# TMEM9B (Transmembrane protein 9B) in Homo sapiens

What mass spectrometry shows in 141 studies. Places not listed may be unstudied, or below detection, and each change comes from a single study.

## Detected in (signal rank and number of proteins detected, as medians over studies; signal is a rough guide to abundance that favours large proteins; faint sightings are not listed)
germinal vesicle oocytes	rank 430 of 6000 (1 study)
2-cell embryo	rank 560 of 6100 (1 study)
blastocyst	rank 650 of 5800 (1 study)
LS174T cells	rank 950 of 6000 (1 study)
blood	rank 1100 of 3400 (1 study)
SK-N-BE(2) cells	rank 1800 of 7600 (1 study)
microglia	rank 2600 of 7200 (1 study)
KM12C cells	rank 2700 of 6800 (1 study)
differentiated neural progenitor cells	rank 2600 of 5900 (1 study)
CA1 region of hippocampus	rank 2500 of 5300 (1 study)
MOLM-13 cells	rank 2200 of 3800 (1 study)
hippocampus	rank 2600 of 5300 (1 study)
entorhinal cortex	rank 2500 of 4800 (1 study)
iPSC-derived neurons	rank 3000 of 6800 (2 studies, 2900 to 3000)
KM12SM cells	rank 3000 of 6700 (1 study)
H460 cells	rank 3000 of 6500 (1 study)
Merkel cell carcinoma xenograft tumor (Homo sapiens with Mus musculus)	rank 3800 of 11000 (1 study)
iPSC-derived midbrain dopaminergic neurons	rank 3000 of 6800 (2 studies, 2100 to 3900)
rectal cancer	rank 2300 of 4000 (1 study)
HL-60 cells	rank 2300 of 3800 (1 study)
iPSC-derived astrocytes	rank 2900 of 6000 (2 studies, 2800 to 3100)
skin organoid epidermis	rank 3200 of 7100 (1 study)
MDA-MB-231 cells	rank 3200 of 7000 (5 studies, 1800 to 5400)
CD4+ CAR-T cells	rank 2800 of 5100 (1 study)
osteoblasts	rank 3300 of 7100 (1 study)
SK-MEL-28 cells	rank 4000 of 11000 (1 study)
MV4-11 cells	rank 3400 of 7400 (1 study)
SW1463 cells	rank 3700 of 8600 (1 study)
SW620 cells	rank 3300 of 6800 (1 study)
OV231 cells	rank 3400 of 7200 (1 study)
cerebral cortex	rank 3000 of 5600 (3 studies, 2100 to 3700)
cholangiocytes	rank 3500 of 7500 (1 study)
OVCAR-3 cells	rank 3600 of 7300 (1 study)
IMR-90 cells	rank 3900 of 8500 (1 study)
perirhinal cortex	rank 2900 of 4900 (1 study)
MIA PaCa-2 cells	rank 3900 of 8600 (1 study)
renal proximal tubular epithelial cells	rank 3700 of 7500 (1 study)
MRC-5 cells (Homo sapiens with Simian adenovirus Y25 with Severe acute respiratory syndrome coronavirus 2)	rank 3300 of 5900 (1 study)
renal proximal tubular epithelial cells (Homo sapiens with BK polyomavirus)	rank 3700 of 7500 (1 study)
CD4+ T cells	rank 3800 of 7700 (2 studies, 3400 to 4100)
SW480 cells	rank 3800 of 7700 (2 studies, 3300 to 4200)
brainstem	rank 2700 of 4000 (1 study)
bone marrow mesenchymal stem cells	rank 3600 of 7100 (1 study)
MRC-5 cells	rank 3400 of 5900 (1 study)
peripheral blood mononuclear cells	rank 3600 of 6600 (1 study)
PSN1 cells	rank 4200 of 8900 (1 study)
heart	rank 2900 of 4200 (1 study)
interventricular septum	rank 3300 of 5400 (1 study)
monocyte-derived macrophages	rank 3200 of 5000 (2 studies, 2700 to 3700)
mesenchymal stem cells	rank 3500 of 6300 (1 study)
N/TERT-1 keratinocytes	rank 3700 of 6900 (1 study)
cultured adipocytes	rank 3500 of 6000 (1 study)
dermal lymphatic endothelial cells	rank 3100 of 4600 (1 study)
midbrain organoids	rank 3600 of 6300 (1 study)
giant cell tumor of bone cells	rank 3900 of 7000 (1 study)
CD8+ CAR-T cells	rank 3700 of 6400 (1 study)
LS180 cells	rank 4800 of 11000 (1 study)
temporal cortex	rank 3400 of 5300 (1 study)
LGG275 astrocytoma cells	rank 3400 of 5300 (1 study)
valve interstitial cells	rank 4100 of 7600 (1 study)
glioma stem cells	rank 4400 of 8500 (2 studies)
iPSC-derived astrocytes (Homo sapiens with JC polyomavirus)	rank 4200 of 7600 (1 study)
osteosarcoma cells	rank 4100 of 7100 (1 study)
urothelial cells	rank 4300 of 7500 (1 study)
GP2d cells	rank 4100 of 6700 (1 study)
induced neurons	rank 4600 of 8700 (2 studies, 3100 to 6100)
ARPE-19 cells	rank 4500 of 8300 (1 study)
LS1034 cells	rank 4400 of 7900 (1 study)
urothelial cells (Homo sapiens with BK polyomavirus)	rank 4400 of 7500 (1 study)
prefrontal cortex	rank 4600 of 8500 (1 study)
A549-ACE2 cells (Homo sapiens with Severe acute respiratory syndrome-related coronavirus)	rank 3800 of 5700 (1 study)
A549-ACE2 cells (Homo sapiens with Severe acute respiratory syndrome coronavirus 2)	rank 3800 of 5700 (1 study)
COR-L24 cells	rank 4700 of 8500 (1 study)
T47D cells	rank 4200 of 6900 (1 study)
trophectoderm-like cells	rank 4800 of 8600 (1 study)
PANC-1 cells	rank 4500 of 7600 (2 studies, 4200 to 4800)
melanoma cells	rank 4500 of 7400 (1 study)
TT cells	rank 4700 of 8100 (1 study)
pancreatic tumor	rank 4600 of 7600 (1 study)
kidney tubular epithelial cells	rank 5100 of 9200 (1 study)
1BR3-hTERT cells	rank 4600 of 7400 (1 study)
SEM cells	rank 4800 of 8100 (1 study)
SU.86.86 cells	rank 4800 of 7900 (1 study)
lentoid bodies	rank 5100 of 8700 (1 study)
PEO1 cells	rank 4300 of 6300 (1 study)
Ramos cells	rank 4500 of 6800 (1 study)
OECM-1 cells	rank 4500 of 6700 (1 study)
enteroids	rank 4400 of 6300 (1 study)
colorectal cancer organoids	rank 4400 of 6400 (1 study)
Huh7 cells	rank 5100 of 8600 (2 studies, 3800 to 6400)
head and neck squamous cell carcinoma tumor	rank 5400 of 9200 (1 study)
HEK293 cells	rank 5200 of 8600 (4 studies, 4300 to 6900)
U-87 MG cells	rank 5100 of 7900 (2 studies)
iPSC-derived retinal pigment epithelium	rank 5000 of 7600 (1 study)
BT-549 cells	rank 4900 of 7200 (2 studies, 4700 to 5200)
colorectal tumor	rank 5800 of 10000 (1 study)
prostate cancer organoids	rank 4900 of 7100 (1 study)
Ewing sarcoma cells	rank 5000 of 7300 (1 study)
EBC-1 cells	rank 4900 of 7100 (1 study)
BT-20 cells	rank 5300 of 8100 (1 study)
blood outgrowth endothelial cells	rank 5400 of 8300 (1 study)
iPSC-derived cardiomyocytes	rank 5500 of 8800 (2 studies, 4400 to 6600)
HT-1080 cells	rank 5500 of 8500 (2 studies, 5400 to 5600)
cardiac endothelial cells	rank 5500 of 8400 (1 study)
iPSC-derived macrophages	rank 6000 of 9100 (1 study)
A549 cells	rank 5700 of 8100 (3 studies, 2800 to 5800)
kidney endothelial cells	rank 5800 of 8500 (1 study)
liver endothelial cells	rank 5800 of 8400 (1 study)
HCT116 cells	rank 6100 of 8700 (3 studies, 4200 to 6700)
embryoid bodies	rank 6200 of 8900 (1 study)
lymphoma cell lines	rank 6400 of 9100 (1 study)
MDA-MB-468 cells	rank 6900 of 11000 (1 study)

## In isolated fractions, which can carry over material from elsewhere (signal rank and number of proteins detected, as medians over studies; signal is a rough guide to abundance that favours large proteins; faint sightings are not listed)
metastatic melanoma tissue, extracellular vesicles	rank 1100 of 6000 (1 study)
SK-N-AS cells, plasma membrane	rank 1300 of 4400 (1 study)
NGP cells, plasma membrane	rank 1600 of 5500 (1 study)

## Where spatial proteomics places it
plasma membrane (UniProt gives lysosome and early endosome membrane)	SGBS preadipocytes, iNeurons
endoplasmic reticulum membrane (UniProt gives lysosome and early endosome membrane)	HEK293 cells

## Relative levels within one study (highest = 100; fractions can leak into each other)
SK-BR-3 cells 100, BT-549 cells 82, HCC1954 cells 71, HCC1569 cells 71, down to MCF7 cells 54
HCC1419 cells 100, BT-20 cells 88, HCC1143 cells 83, SUM149PT cells 75, down to MCF7 cells 54
MDA-MB-231 cells 100, SUM185PE cells 90, HCC2157 cells 84, BT-549 cells 77, down to HCC1599 cells 41
SK-MEL-1 cells 100, SK-MEL-3 cells 60, SH-4 cells 38, G-361 cells 23, down to A375 cells 12
COR-L24 cells 100, TT cells 72, SU.86.86 cells 65, KYSE-270 cells 5
fractions of HEK293T cells: SEC61b-positive ER membrane vesicles 100, microsomes 59, whole 14
fractions of MDA-MB-231 cells: motile vesicles 100, large extracellular vesicles 59, blebbisomes 53, small extracellular vesicles 26

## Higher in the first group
conversion into adipocyte-like cells vs non-converted fibroblasts — normal human dermal fibroblasts cultured in vitro — 11x (n=6)
embryoid body differentiation vs undifferentiated stem cells — embryoid bodies differentiated from human HS980 embryonic stem cells vs human HS980 embryonic stem cells — 1.4x (n=3)
5 µM FRB44 vs untreated — patient-derived GNS166 glioma stem cells cultured as adherent neural stem cell cultures — 2x (n=4)
5 µM FRB56 vs untreated — patient-derived GNS166 glioma stem cells cultured as adherent neural stem cell cultures — 1.7x (n=4)
BRG1 knockout after 8 months vs early time point — human HCT116 colorectal cancer cells — 1.4x (n=2)
MG132 (from 2 h after infection) vs no MG132, in vaccinia virus infection at 12 h — human HFFF-TERT fibroblasts — 1.5x (n=3)
vaccinia virus infection (18 h) vs mock — human HFFF-TERT fibroblasts, cell-surface glycoprotein enrichment — 2.8x (n=2)
PHD2 and GSTP1 double knockout vs control — human HT29 colorectal cancer cells — 1.7x (n=3)
MERS-CoV infection (24 h) vs mock — human Huh7 hepatoma cells — 1.3x (n=3)
Inflachromene (5 days) vs untreated — proliferative early-passage human IMR90 lung fibroblasts — quantified only in Inflachromene (n=3)
day 1 vs day 0 of neuronal differentiation — H9 human embryonic stem cells differentiating into induced neurons by NGN2 induction — 1.3x (n=2)
day 2 vs day 0 of neuronal differentiation — H9 human embryonic stem cells differentiating into induced neurons by NGN2 induction — 1.6x (n=2)
day 4 vs day 0 of neuronal differentiation — H9 human embryonic stem cells differentiating into induced neurons by NGN2 induction — 1.4x (n=2)
day 8 vs day 0 of neuronal differentiation — H9 human embryonic stem cells differentiating into induced neurons by NGN2 induction — 1.7x (n=2); this study has 2 more such comparisons
day 7 of neuronal induction vs undifferentiated iPSCs — human iPSC-derived cells carrying doxycycline-inducible NGN2, cultured feeder-free — 6.1x (n=3)
day 14 of neuronal induction vs undifferentiated iPSCs — human iPSC-derived cells carrying doxycycline-inducible NGN2, cultured feeder-free — 7.6x (n=3)
day 3 of neuronal differentiation vs undifferentiated iPSCs — human KOLF2.1J iPSCs differentiated into neurons in culture — 1.6x (n=5)
day 7 of neuronal differentiation vs undifferentiated iPSCs — human KOLF2.1J iPSCs differentiated into neurons in culture — 5x (n=5)
day 10 of neuronal differentiation vs undifferentiated iPSCs — human KOLF2.1J iPSCs differentiated into neurons in culture — 2x (n=5)
day 21 of neuronal differentiation vs undifferentiated iPSCs — human KOLF2.1J iPSCs differentiated into neurons in culture — 6.6x (n=5)
day 28 of neuronal differentiation vs undifferentiated iPSCs — human KOLF2.1J iPSCs differentiated into neurons in culture — 13x (n=5)
MYLIP knockdown vs non-targeting control — lysosomes isolated by Lyso-IP from human K562 CRISPRi cells (total lysosomal extract) — 1.4x (n=3)
ATP6V1E1 knockdown vs non-targeting control — lysosomes isolated by Lyso-IP from human K562 CRISPRi cells (total lysosomal extract) — 1.3x (n=3)
100 nM CG-428 (2 h) vs DMSO — human KM-12 colorectal cancer cells — 1.7x (n=3)
10 nM R1881 vs ethanol vehicle — human LNCaP cells grown in charcoal-stripped serum medium — 1.8x (n=3)
WEHI-092 (6 h) vs DMSO — human MDA-MB-231 breast cancer cells — 1.6x (n=5)
IGF1 supplementation vs none, day 3 of differentiation — primary human myotubes differentiated in culture from skeletal muscle myoblasts in serum-free medium — 1.9x (n=4)
IGF1 supplementation vs none, day 9 of differentiation — primary human myotubes differentiated in culture from skeletal muscle myoblasts in serum-free medium — 1.6x (n=4)
day 59 duct-like organoids vs day 13 pancreatic progenitors — pancreatic cells differentiated in vitro from human embryonic stem cell line HUES8 — 1.5x (n=3)
day 8 vs day 0 of neuronal induction, 2D culture — human ReNcell neural stem cells differentiated into neurons — 1.5x (n=2)
day 3 vs day 0 of neuronal induction, 3D culture — human ReNcell neural stem cells differentiated into neurons — 1.3x (n=2)
day 8 vs day 0 of neuronal induction, 3D culture — human ReNcell neural stem cells differentiated into neurons — 1.4x (n=2)
day 18 vs day 0 of neuronal induction, 3D culture — human ReNcell neural stem cells differentiated into neurons — 1.5x (n=2)
differentiation for 10 days vs undifferentiated, wild type — human SH-SY5Y neuroblastoma cells — 2.9x (n=3)
1 mM glyoxal (48 h) vs untreated — primary human umbilical vein endothelial cells (HUVEC) — 1.9x (n=4)

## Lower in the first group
influenza A virus infection (18 h) vs mock — human A549 cells — 2.1x (n=3)
SARS-CoV-2 infection (24 h) vs mock — human Calu-3 cells — 1.4x (n=3)
iPSC 201B7 vs parental dermal fibroblasts — human induced pluripotent stem cells 201B7 vs human dermal fibroblasts HDF1388 in culture — quantified only in Fibroblasts (n=3)
chronic BRAF-inhibitor resistant vs parental, both DMSO-treated — human K029A melanoma cells — 1.7x (n=3)
TBXT-inhibiting DARPin D4 vs control DARPin E3_5, both with non-targeting sgRNA — human UM-Chor1 chordoma cells expressing Cas9 — 1.8x (n=3)
TBXT-inhibiting DARPin D4 vs control DARPin E3_5, both with IGFBP3 knockout — human UM-Chor1 chordoma cells expressing Cas9 — 1.9x (n=3)

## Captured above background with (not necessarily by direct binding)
mEGFP-SEC22B pull-down vs mEGFP alone pull-down — GFP-Trap pull-downs from lentivirally transduced human HUVECs — quantified only in SEC22B-GFP (n=3)
EV RNA-tagged pull-down vs control, 3 h co-incubation — RNA-binding protein pull-downs from human Jurkat T cells co-incubated with EVs from RBE cells — quantified only in EV RNA 3 h (n=3)
EV RNA-tagged pull-down vs control, 5 h co-incubation — RNA-binding protein pull-downs from human Jurkat T cells co-incubated with EVs from RBE cells — quantified only in EV RNA 5 h (n=3)
HA-tagged wild-type ClC-5 pull-down vs control pull-down — anti-HA pull-downs from human renal proximal tubule epithelial cells with CLCN5 deleted — 2.6x (n=3)
surface-biotinylated capture vs control capture, normoxia — streptavidin pull-downs from human U87MG glioma cells — quantified only in Surface normoxia (n=3)
endocytosed biotinylated capture vs control capture, normoxia — streptavidin pull-downs from human U87MG glioma cells — quantified only in Endocytosed normoxia (n=3)

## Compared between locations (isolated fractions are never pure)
isolated cerebral vessels vs bulk cortical tissue — cortical brain tissue of healthy adult humans — 2.9x lower (n=4)
nuclear vs cytoplasmic fraction, mock-infected — Homo sapiens foreskin fibroblasts — 2.2x higher (n=3)
100,000 g pellet vs 10,000 g pellet — extracellular vesicles from conditioned medium of human Jurkat cells — quantified only in 100K pellet (n=3)
MoVes vs small EVs — extracellular vesicles from human MDA-MB-231 breast cancer cells — 3.9x higher (n=3)

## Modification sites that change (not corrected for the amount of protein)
S189 phosphorylation (Q9NQ34): vvDD-IL2 vaccinia virus infection vs mock — human PANC-1 pancreatic carcinoma cells — 1.8x lower (n=4)